**Metabolic enzymes in human TIG-3 fibroblasts immortalized with hTERT and SV40 T antigens versus parental cells (panel 2)**

TIG-3 normal human diploid fibroblasts were immortalized by expressing telomerase (hTERT), which maintains telomeres, together with SV40 large T antigen, which inactivates p53 and RB, and small T antigen, which inhibits PP2A. A targeted panel of metabolic enzymes was quantified by MRM with heavy recombinant protein standards.

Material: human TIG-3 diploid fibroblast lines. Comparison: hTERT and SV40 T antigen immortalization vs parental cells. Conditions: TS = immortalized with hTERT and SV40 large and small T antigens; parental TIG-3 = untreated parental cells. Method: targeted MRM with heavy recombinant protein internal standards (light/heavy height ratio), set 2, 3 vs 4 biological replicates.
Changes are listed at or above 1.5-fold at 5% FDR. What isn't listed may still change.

Of 29 proteins tested, none was higher and 2 lower in “TS” than in “parental TIG-3”.

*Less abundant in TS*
- WARS – tryptophanyl-tRNA synthetase	1.6x, 3/3 agree
- PLOD3 – Multifunctional procollagen lysine hydroxylase and glycosyltransferase LH3	1.5x, 3/3 agree

Both enzymes listed are lower in the immortalized cells. PLOD3 hydroxylates and glycosylates lysines in procollagen, an activity central to the collagen-producing role of fibroblasts, while WARS charges tRNA with tryptophan and is interferon-inducible.